# Hexd – Hexosaminidase D in Rattus norvegicus

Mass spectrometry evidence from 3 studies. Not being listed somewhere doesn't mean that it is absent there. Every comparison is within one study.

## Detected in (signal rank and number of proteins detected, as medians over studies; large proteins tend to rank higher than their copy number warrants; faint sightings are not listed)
- neurointermediate lobe of pituitary — no. 3100 of 7000 (1 study)
- cultured neuronal cells — no. 3100 of 6300 (1 study)
- INS-1E cells — no. 4400 of 10000 (1 study)

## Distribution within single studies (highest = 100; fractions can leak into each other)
- fractions of INS-1E cells: cytoplasm 100, whole 39, membranes 3, nucleus 2

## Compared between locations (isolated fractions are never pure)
- cytoplasm vs total lysate — Rattus norvegicus INS-1E cells — 2× higher (n=3)
- membrane fraction vs total lysate — Rattus norvegicus INS-1E cells — 19× lower (n=3)
- nucleus vs total lysate — Rattus norvegicus INS-1E cells — 17× lower (n=3)